## At1g53710 (Calcineurin-like metallo-phosphoesterase superfamily protein), Arabidopsis thaliana

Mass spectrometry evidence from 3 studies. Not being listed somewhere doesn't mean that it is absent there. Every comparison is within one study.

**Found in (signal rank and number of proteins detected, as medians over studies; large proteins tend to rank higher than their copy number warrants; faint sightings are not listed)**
seed  rank 5000 of 7800 (1 study)

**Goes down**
seeds of Arabidopsis thaliana accession Cvi-0 | imbibed (48 h) vs after-ripened seeds, monosomal fraction | quantified only in Cvi AR mono (n=3)

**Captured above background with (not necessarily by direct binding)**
streptavidin pull-downs from roots of Arabidopsis thaliana seedlings fed biotin | CASP1-TurboID vs cytosolic TurboID | quantified only in CASP1-TurboID (n=3)
streptavidin pull-downs from roots of Arabidopsis thaliana seedlings fed biotin | CASP1-TurboID vs plasma membrane TurboID (SYP122) | quantified only in CASP1-TurboID (n=3)